# CTHT_0034160 Uncharacterized protein, Chaetomium thermophilum

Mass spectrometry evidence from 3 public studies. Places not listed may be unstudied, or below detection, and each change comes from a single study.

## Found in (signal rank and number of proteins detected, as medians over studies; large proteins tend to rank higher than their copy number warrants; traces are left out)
mycelium | no. 510 of 3700 (1 study)
cultured cells | no. 1600 of 5000 (1 study)

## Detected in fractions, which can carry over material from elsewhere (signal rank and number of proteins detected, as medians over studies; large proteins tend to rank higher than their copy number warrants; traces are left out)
cultured cells, high-molecular-weight SEC fractions | no. 510 of 3000 (1 study)